**PG 18:2_16:0**

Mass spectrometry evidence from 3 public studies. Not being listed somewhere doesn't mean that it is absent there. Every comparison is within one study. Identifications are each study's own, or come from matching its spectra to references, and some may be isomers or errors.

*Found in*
- feces (Homo sapiens) | 1 study
- liver (Macaca fascicularis) | 1 study
- blood serum (Macaca fascicularis) | 1 study
- hepatic portal vein serum (Macaca fascicularis) | 1 study
- blood serum (Mus musculus) | 1 study

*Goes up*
- high-fat diet vs chow diet, both with plain water [serum of adult male C57BL/6 mice]: 3.7x (n=11)